Title: Crybg2 – Crystallin beta-gamma domain containing 2 in Mus musculus

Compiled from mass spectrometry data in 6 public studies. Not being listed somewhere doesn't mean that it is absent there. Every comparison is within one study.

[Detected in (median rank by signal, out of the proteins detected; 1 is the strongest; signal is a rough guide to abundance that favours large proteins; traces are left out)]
• intestine | rank 2700 of 6000 (4 studies, 1700 to 4500)
• ileum | rank 2800 of 6100 (1 study)
• proximal colon | rank 2800 of 5900 (1 study)
• distal colon | rank 3700 of 6000 (1 study)
• intestinal epithelial cells | rank 4600 of 7300 (1 study)